== tma22, Translation machinery-associated protein 22 in Schizosaccharomyces pombe ==

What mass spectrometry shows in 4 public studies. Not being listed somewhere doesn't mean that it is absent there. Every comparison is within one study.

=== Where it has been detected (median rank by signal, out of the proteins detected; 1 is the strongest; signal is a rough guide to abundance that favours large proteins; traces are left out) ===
• cultured cells | rank 1500 of 2400 (3 studies, 1100 to 1500)

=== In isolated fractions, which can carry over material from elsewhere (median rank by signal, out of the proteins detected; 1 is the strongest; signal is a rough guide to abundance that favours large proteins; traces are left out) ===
• cultured cells, culture medium | rank 610 of 2800 (1 study)

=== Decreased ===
• phosphate starvation for 12 h vs phosphate-replete medium, in culture medium of Schizosaccharomyces pombe cells grown in defined synthetic medium for 12 h: 2.2-fold (n=3)